# Wscd1 (Sialate:O-sulfotransferase 1) in Mus musculus [Q80XH4]

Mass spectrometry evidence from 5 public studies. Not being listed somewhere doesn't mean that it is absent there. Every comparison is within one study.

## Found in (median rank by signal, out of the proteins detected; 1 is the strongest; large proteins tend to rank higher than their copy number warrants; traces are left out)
- cerebrospinal fluid — #1100 of 1900 (3 studies, 780 to 1300)
- hippocampal neurons — #5200 of 8000 (1 study)
- cortical neurons — #6000 of 8600 (1 study)